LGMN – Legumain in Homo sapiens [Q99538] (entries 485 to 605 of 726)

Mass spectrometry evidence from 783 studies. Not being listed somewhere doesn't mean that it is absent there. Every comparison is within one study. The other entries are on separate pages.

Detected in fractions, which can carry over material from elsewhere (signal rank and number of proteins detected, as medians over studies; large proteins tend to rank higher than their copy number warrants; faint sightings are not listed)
- glioblastoma cells, culture medium — no. 650 of 2400 (1 study)
- lung cancer cell lines, culture medium — no. 920 of 4100 (1 study)
- cancer-associated fibroblasts, culture medium — no. 940 of 4100 (1 study)
- HEK293 cells, mitochondria — no. 1100 of 5600 (2 studies, 960 to 1300)
- colorectal cancer cell lines, culture medium — no. 1000 of 4100 (1 study)
- engineered vascular tissue, ECM-enriched extract (guanidine) — no. 1500 of 7800 (1 study)
- HEK293F cells, microsomes — no. 1100 of 3500 (1 study)
- HCT116 cells, membranes — no. 1100 of 3800 (1 study)
- SK-N-BE(2)-C cells, plasma membrane — no. 1300 of 4900 (1 study)
- engineered vascular tissue, soluble extract — no. 1800 of 8100 (1 study)
- NB-EBC1 cells, plasma membrane — no. 1400 of 5000 (1 study)
- HEK293F cells, cytoplasm — no. 1600 of 5700 (1 study)
- fibroblasts, organelles — no. 2000 of 6700 (1 study)

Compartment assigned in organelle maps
- lysosome — U2OS cells, Flp-In 293 cells, MRC-5 cells, fibroblasts, HEK293 cells, SGBS adipocytes, SGBS preadipocytes, iNeurons, A549 cells

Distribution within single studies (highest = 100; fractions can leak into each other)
- biliary tract cancer cell lines 100, endometrium cancer cell lines 87, pancreas cancer cell lines 66, soft tissue cancer cell lines 62, down to haematopoietic and lymphoid cancer cell lines 15
- SH-4 cells 100, RPMI-7951 cells 63, SK-MEL-3 cells 47, G-361 cells 27, down to SK-MEL-1 cells 5
- TT cells 100, KYSE-270 cells 59, SU.86.86 cells 51, COR-L24 cells 48
- HEK293T cells 100, Jurkat cells 67, SK-N-AS cells 57, CAL-33 cells 37
- stromal vascular fraction 100, white adipose tissue 20
- U2OS cells 100, HEK293T cells 100, HCT116 cells 73, RPE1 cells 30
- PLC/PRF/5 cells 100, SNU-182 cells 88, Huh7 cells 74, HepG2 cells 73, down to HLE cells 14
- NCI-H2030 cells 100, A431 cells 83, LPS141 cells 81, SK-MEL-2 cells 63, down to SK-MEL-147 cells 14
- PANC-1 cells 100, HPAC cells 79, Panc 10.05 cells 54, AsPC-1 cells 46, down to MIA PaCa-2 cells 7
- HEK293 cells 100, U2OS cells 81, MCF7 cells 39, HepG2 cells 37, down to K562 cells 1
- PLC/PRF/5 cells 100, SNU-182 cells 88, Huh7 cells 75, HepG2 cells 73, down to HLE cells 14
- NCI-H1437 cells culture medium 100, NCI-H1975 cells culture medium 60, NCI-H23 cells culture medium 3
- pancreatic stellate cells 100, PANC-1 and stellate cell co-culture 32
- fractions of neural stem cells: cytosol 100, whole 85, nucleus 28
- fractions of HEK293T cells: REEP5-positive ER membrane vesicles 100, microsomes 22, whole 14
- fractions of HEK293T cells: SEC61b-positive ER membrane vesicles 100, microsomes 24, whole 12
- fractions of MDA-MB-231 cells: large extracellular vesicles 100, motile vesicles 12, blebbisomes 10, small extracellular vesicles 5

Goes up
- 6 Gy irradiation (48 h) vs untreated, in PBRM1 knockout cells [human 1BR3-hTERT immortalized fibroblasts]: 1.6-fold (n=2)
- ITM2B knockdown vs control [migrasomes purified from human 786-O renal carcinoma cells]: 1.6-fold (n=3)
- dBET6-resistant vs parental [human A1847 ovarian cancer cells]: 1.7-fold (n=4)
- doxycycline-induced EWSR1-FLI1 knockdown vs untreated [human A673 Ewing sarcoma cells with doxycycline-inducible EWSR1-FLI1 shRNA]: 2.3-fold (n=3)
- nsp15 H235A EndoU mutant vs wild-type SARS-CoV-2 (48 h) [human stem cell-derived lung alveolar type II epithelial cells]: 1.9-fold (n=3)
- nsp15 H235A EndoU mutant vs wild-type SARS-CoV-2 (72 h) [human stem cell-derived lung alveolar type II epithelial cells]: 1.7-fold (n=3)
- osteogenic induction for 14 days vs growth medium (day 0), mock control cells [human ASC/TERT1 adipose-derived mesenchymal stem cells carrying an empty vector]: 2.1-fold (n=3)
- EBV infection (2 days) vs uninfected [primary B cells isolated from human peripheral blood and cultured]: 1.9-fold (n=3)
- EBV infection (4 days) vs uninfected [primary B cells isolated from human peripheral blood and cultured]: 4.7-fold (n=3)
- EBV infection (7 days) vs uninfected [primary B cells isolated from human peripheral blood and cultured]: 5.9-fold (n=3)
- EBV infection (14 days) vs uninfected [primary B cells isolated from human peripheral blood and cultured]: 8.5-fold (n=3)
- EBV infection (28 days) vs uninfected [primary B cells isolated from human peripheral blood and cultured]: 9.2-fold (n=3)
- CHIR99021 vs untreated [concentrated conditioned medium of human bone marrow-derived multipotent stromal cells cultured in serum-free medium]: 1.5-fold (n=4)
- CHIR99021 plus IFN-gamma vs untreated [concentrated conditioned medium of human bone marrow-derived multipotent stromal cells cultured in serum-free medium]: 1.6-fold (n=4)
- ancestral SARS-CoV-2 (3 days) vs UV-inactivated ancestral virus [human Calu-3 lung adenocarcinoma cells]: 1.4-fold (n=3)
- hESC-macrophage engraftment vs no macrophages, day 3 [engineered cardiac microtissues from human embryonic stem cell-derived cardiomyocytes and fibroblasts]: 10-fold (n=7)
- hESC-macrophage engraftment vs no macrophages, day 14 [engineered cardiac microtissues from human embryonic stem cell-derived cardiomyocytes and fibroblasts]: 7.5-fold (n=9)
- doxycycline-induced EWSR1-ERG knockdown vs untreated [human CHLA-25 Ewing sarcoma cells with doxycycline-inducible EWSR1-ERG shRNA]: 1.9-fold (n=3)
- interferon gamma (600 ng/ml, 48 h) vs DMSO vehicle control [colorectal cancer patient-derived organoid cells expanded in culture]: 4.8-fold (n=3)
- IKKα knockout vs wild type [human colorectal cancer patient-derived organoid cells]: 2.2-fold (n=3)
- FBL knockdown vs scrambled control, 48 h [cultured human cells]: 1.4-fold (n=3)
- FBL knockdown vs scrambled control, 96 h [cultured human cells]: 1.5-fold (n=3)
- TXNIP knockout vs non-targeting control [serum-free conditioned medium (secretome) of human DLD1 colorectal cancer cells]: 2.2-fold (n=3)
- embryoid body differentiation vs undifferentiated stem cells [embryoid bodies differentiated from human HS980 embryonic stem cells vs human HS980 embryonic stem cells]: 1.3-fold (n=3)
- Q-VD-OPh vs DMSO vehicle [normal human epidermal keratinocytes cultured from neonatal foreskin]: 1.9-fold (n=3)
- neoplastic parenchyma vs histologically healthy acinar parenchyma [microdissected parenchymal regions of pancreas from pancreatic ductal adenocarcinoma patients]: 3.7-fold (n=9)
- differentiated glioma cells vs glioma stem-like cells [conditioned medium of patient-derived human glioblastoma cell lines MGG4, MGG6 and MGG8]: 6.8-fold (n=3)
- 5 µM FRB56 vs untreated [patient-derived GNS166 glioma stem cells cultured as adherent neural stem cell cultures]: 1.6-fold (n=4)
- auranofin vs untreated control [human HCT116 colorectal carcinoma cells]: 1.9-fold (n=3)
- day 12 of hepatogenic differentiation vs day 0 undifferentiated [human induced pluripotent stem cells undergoing hepatogenic differentiation]: 2.9-fold (n=4)
- day 12 of HC3X differentiation vs day 0 undifferentiated [human induced pluripotent stem cells undergoing hepatogenic differentiation]: 2.9-fold (n=4)
- CD44 siRNA knockdown vs control [human Hs578T breast cancer cells]: 1.4-fold (n=3)
- PSTK knockout vs wild type [human HT-1080 cells]: 1.8-fold (n=5)
- PSTK knockout vs wild type, both treated with BSO [human HT-1080 cells]: 2-fold (n=5)
- PHD2 and GSTP1 double knockout vs control [human HT29 colorectal cancer cells]: 2.6-fold (n=3)
- ionizing radiation-induced senescence vs proliferating cells [human hTERT RPE-1 retinal pigment epithelial cells]: 3.3-fold (n=4)
- replicative senescent vs proliferative [NP-40-soluble fraction of human IMR90 lung fibroblasts]: 1.6-fold (n=4)
- day 2 vs day 0 of neuronal differentiation [H9 human embryonic stem cells differentiating into induced neurons by NGN2 induction]: 1.6-fold (n=2)
- day 4 vs day 0 of neuronal differentiation [H9 human embryonic stem cells differentiating into induced neurons by NGN2 induction]: 1.4-fold (n=2)
- FAM134A/B/C triple knockout vs wild type [day-12 induced neurons derived from human H9 embryonic stem cells]: 1.3-fold (n=3)
- FAM134A/B/C, TEX264 and CCPG1 quintuple knockout vs wild type [day-12 induced neurons derived from human H9 embryonic stem cells]: 1.8-fold (n=3)
- CCPG1 loss added to FAM134A/B/C and TEX264 quadruple knockout (quintuple vs quadruple knockout) [day-12 induced neurons derived from human H9 embryonic stem cells]: 1.4-fold (n=3)
- day 60 vs day 5 of maturation, cTnC D65A mutant [human iPSC-derived cardiomyocytes]: 3.2-fold (n=3)
- passage 0 vs day 17 of differentiation [human induced pluripotent stem cells differentiated into keratinocytes in culture]: 1.6-fold (n=5)
- day 1 vs day 0 of doxycycline-induced NGN3 differentiation [human NGN3-inducible iPSC-derived neurons (NGN3m line) differentiated in culture]: 1.6-fold (n=3)
- day 3 vs day 0 of doxycycline-induced NGN3 differentiation [human NGN3-inducible iPSC-derived neurons (NGN3m line) differentiated in culture]: 1.7-fold (n=3)
- day 9 of differentiation vs day 0 iPSCs [human Ff-I01 iPSCs differentiated into hepatocyte-like cells in 2D culture]: 2-fold (n=3)
- day 11 of differentiation vs day 0 iPSCs [human Ff-I01 iPSCs differentiated into hepatocyte-like cells in 2D culture]: 1.8-fold (n=3)
- day 13 of differentiation vs day 0 iPSCs [human Ff-I01 iPSCs differentiated into hepatocyte-like cells in 2D culture]: 2.1-fold (n=3)
- RNF19B activation vs non-targeting control, both after CTL019 CAR-T cells [human JeKo-1 mantle cell lymphoma cells with CRISPR activation]: 1.6-fold (n=3)
- MYLIP knockdown vs non-targeting control [lysosomes isolated by Lyso-IP from human K562 CRISPRi cells (total lysosomal extract)]: 1.7-fold (n=3)
- differentiation day 1 (24 h) vs proliferating myoblasts (day -1) [immortalized human KM155C25 skeletal muscle satellite cells]: 2.1-fold (n=3)
- differentiation day 2 (48 h) vs proliferating myoblasts (day -1) [immortalized human KM155C25 skeletal muscle satellite cells]: 2.7-fold (n=3)
- differentiation day 3 (72 h) vs proliferating myoblasts (day -1) [immortalized human KM155C25 skeletal muscle satellite cells]: 2.1-fold (n=3)
- differentiation day 4 (96 h) vs proliferating myoblasts (day -1) [immortalized human KM155C25 skeletal muscle satellite cells]: 2-fold (n=3)
- severe alcohol-related hepatitis vs healthy liver [RIPA-soluble protein fraction of human liver tissue]: 2-fold (n=11)
- severe alcohol-related hepatitis vs alcohol-related cirrhosis [RIPA-soluble protein fraction of human liver tissue]: 1.6-fold (n=12)
- LNCaP prostate cancer cells vs benign RWPE-1 cells, both in MEM [human LNCaP prostate cancer cells vs human RWPE-1 benign prostate epithelial cells]: 2.7-fold (n=3)
- 10 nM R1881 vs ethanol vehicle [human LNCaP cells grown in charcoal-stripped serum medium]: 3.8-fold (n=3)
- lung tumor vs normal tumor-adjacent tissue [lung tissue of non-small cell lung cancer patients]: 1.7-fold (n=25)
- TGFb vs serum-free medium alone [human LX2 hepatic stellate cells]: 1.5-fold (n=3)
- M2a vs M1 polarization, both in 2D culture [human macrophages cultured on type I collagen]: 2.2-fold (n=2)
- FGF2 (24 h) vs control [human MCF-7 breast cancer cells]: 1.8-fold (n=3)
- STARD7 shRNA knockdown vs control shRNA [human MCF7 breast cancer cells]: 2.2-fold (n=3)
- Melbourne Medium vs conventional DMEM, both in 2D culture [human MCF-7 breast cancer cells]: 1.8-fold (n=4)
- palbociclib (7 days) vs DMSO, in serum-containing medium [human MDA-MB-231 breast cancer cells]: 1.4-fold (n=2)
- palbociclib (7 days) vs DMSO, serum-free medium for the last 24 h [human MDA-MB-231 breast cancer cells]: 1.8-fold (n=3)
- YKL-06-102 (24 h) vs DMSO [human MM.1S multiple myeloma cells]: 1.3-fold (n=2)
- M2a (M-CSF, then IL-4 and IL-13) vs M1 (GM-CSF, then LPS and IFN-γ) [primary human monocyte-derived macrophages differentiated in vitro from blood CD14+ monocytes]: 5.4-fold (n=4)
- M2c (M-CSF, then IL-10) vs M1 (GM-CSF, then LPS and IFN-γ) [primary human monocyte-derived macrophages differentiated in vitro from blood CD14+ monocytes]: 6.8-fold (n=4)
- PRLX-93936 (500 nM, 10 h) vs DMSO [human PANC-1 pancreatic cancer cells]: 1.5-fold (n=3)
- RMC-7977 (24 h) vs DMSO [human PANC-1 pancreatic cancer cells]: 1.6-fold (n=3)
- pancreatic ductal adenocarcinoma vs normal [formalin-fixed paraffin-embedded pancreas tissue from people]: quantified only in ductal adenocarcinoma (n=9)
- sotorasib plus JWJ-01-306 vs sotorasib alone (5 days) [human pancreatic ductal adenocarcinoma cells]: 1.5-fold (n=3)
- 5 uM brequinar (24 h) vs DMSO [human PaTu-8902 pancreatic cancer cells]: 1.3-fold (n=3)
- 5 uM brequinar (7 days) vs DMSO [human PaTu-8902 pancreatic cancer cells]: 1.5-fold (n=3)
- 5 uM brequinar (24 h) vs DMSO [human PaTu-8988T pancreatic cancer cells]: 1.7-fold (n=3)
- PC3 prostate cancer cells vs benign RWPE-1 cells, both in MEM [human PC3 prostate cancer cells vs human RWPE-1 benign prostate epithelial cells]: 3.4-fold (n=3)
- signet ring carcinoma cells vs non-cancerous epithelial cells [laser-microdissected cells from formalin-fixed prostate tissue of a patient with signet ring cell carcinoma]: 2.4-fold (n=3)
- day 8 vs day 0 of neuronal induction, 2D culture [human ReNcell neural stem cells differentiated into neurons]: 1.5-fold (n=2)
- day 18 vs day 0 of neuronal induction, 2D culture [human ReNcell neural stem cells differentiated into neurons]: 1.7-fold (n=2)
- miR-143 mimic vs scrambled control miRNA [primary human retinal endothelial cells]: 1.8-fold (n=4)
- palbociclib 6 days vs 2 days [human RPE1 cells arrested in G1 with palbociclib]: 3-fold (n=3)
- palbociclib alone (enlarged) vs palbociclib plus Torin1 for 6 days [human RPE1 cells arrested in G1 with palbociclib]: 1.9-fold (n=3)
- CTCF degradation by IAA (24 h) vs untreated [human SEM B-cell acute lymphoblastic leukemia cells carrying an auxin-inducible degron on CTCF]: 1.3-fold (n=3)
- CTCF degradation by IAA (48 h) vs untreated [human SEM B-cell acute lymphoblastic leukemia cells carrying an auxin-inducible degron on CTCF]: 1.4-fold (n=3)
- CDS2 knockout vs control sgRNA [human SK-MEL-2 melanoma cells]: 1.7-fold (n=4)
- MPP8 knockout vs non-targeting control [human SK-N-BE2 neuroblastoma cells expressing Cas9]: quantified only in MPP8 knockout (n=3)
- hypoxia vs normoxia, both at pH 7.4 [human SW1222 colorectal cancer cells]: 1.5-fold (n=3)
- SW620 vs SW480 cells [human SW620 colorectal adenocarcinoma cells vs human SW480 colorectal adenocarcinoma cells]: 1.4-fold (n=3)